== Igkv8-19 Immunoglobulin kappa variable 8-19, Mus musculus ==

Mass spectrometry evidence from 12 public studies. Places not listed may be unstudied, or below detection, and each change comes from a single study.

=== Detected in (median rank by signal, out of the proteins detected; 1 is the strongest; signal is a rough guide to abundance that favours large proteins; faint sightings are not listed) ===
- blood plasma; #350 of 1000 (4 studies, 240 to 510)
- afferent mesenteric lymph; #220 of 330 (1 study)
- cerebrospinal fluid; #1200 of 2800 (1 study)
- quadriceps muscle; #1800 of 4000 (1 study)
- bloodstream-form parasites (Trypanosoma brucei brucei with Mus musculus); #3700 of 5300 (1 study)
- intestinal epithelial cells; #4400 of 7300 (1 study)
- thoracic aorta; #4900 of 7900 (1 study)
- stomach; #5100 of 7700 (1 study)

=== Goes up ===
- blood plasma of haptoglobin-knockout mice; 12 days after Trypanosoma brucei brucei infection vs before infection, in haptoglobin-knockout mice: 8.4× (n=3)
- lung tissue of mice; bleomycin-induced fibrosis at day 28 vs healthy day 0: 2.5× (n=4)
- spleen of C57BL/6J mice; 4 weeks vs 1 week of age: 3.6× (n=10)